ILF2 (Interleukin enhancer-binding factor 2), Macaca mulatta [F7HGD2]

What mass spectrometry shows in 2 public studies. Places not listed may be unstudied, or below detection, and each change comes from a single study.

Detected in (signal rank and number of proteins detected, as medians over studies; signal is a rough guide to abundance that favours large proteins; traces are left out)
• pituitary gland | #230 of 7200 (1 study)
• thymus | #250 of 6800 (1 study)
• adrenal gland | #320 of 7100 (1 study)
• spleen | #320 of 6400 (1 study)
• ovary | #260 of 4400 (1 study)
• cecum | #350 of 6500 (1 study)
• duodenum | #460 of 5900 (1 study)
• lung | #470 of 6200 (1 study)
• uterus | #440 of 4800 (1 study)
• stomach | #570 of 6600 (1 study)
• pancreas | #540 of 5300 (1 study)
• skin of back | #560 of 5300 (1 study)
• ileocecum | #620 of 5300 (1 study)
• kidney | #690 of 5900 (1 study)
• aortic arch | #710 of 4800 (1 study)
• hippocampus | #820 of 5800 (1 study)
• thyroid gland | #830 of 5000 (1 study)
• carotid artery | #850 of 4500 (1 study)
• superior temporal gyrus | #1000 of 6000 (1 study)
• supramarginal gyrus | #1000 of 6200 (1 study)
• frontal pole | #1100 of 6000 (1 study)
• liver | #1200 of 4900 (1 study)
• hypothalamus | #1400 of 6100 (1 study)
• femoral artery | #1100 of 3500 (1 study)
• seminal plasma | #1000 of 1600 (1 study)

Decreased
• ovary of female rhesus macaques; elderly (23-27 years) vs juvenile (3 years): 1.7× (n=4)